**PP_0841, Rrf2 family protein, Pseudomonas putida**

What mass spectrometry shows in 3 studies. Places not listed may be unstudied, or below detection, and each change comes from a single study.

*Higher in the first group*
- gacA E197K and fabB L77P double mutant vs parental strain, both grown in 100 mM acetate, in genome-reduced Pseudomonas putida KT2440 SEM1.4 cells grown on acetate minimal medium: 2.3x (n=4)

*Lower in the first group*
- evolved strain LSM1 vs parental strain JE3692, both in glucose minimal medium, in cells of engineered Pseudomonas putida KT2440 strains: 3.6x (n=4)
- 48 h vs 8 h in deepwell plates, in Pseudomonas putida KT2440 engineered strain 2595: 2.1x (n=3)
- 48 h vs 8 h in tubes, in Pseudomonas putida KT2440 engineered strain 2595: 4.3x (n=3)